lysC (Aspartokinase), Rhizobium favelukesii

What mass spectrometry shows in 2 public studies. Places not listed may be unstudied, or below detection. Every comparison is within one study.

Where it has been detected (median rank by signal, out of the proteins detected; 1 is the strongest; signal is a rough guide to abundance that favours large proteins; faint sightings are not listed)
cultured cells	no. 240 of 3300 (1 study)

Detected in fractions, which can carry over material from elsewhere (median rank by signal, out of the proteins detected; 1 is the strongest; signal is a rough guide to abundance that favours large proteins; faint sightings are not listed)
cultured cells, membranes	no. 74 of 2800 (1 study)
cultured cells, cytosol	no. 200 of 1800 (1 study)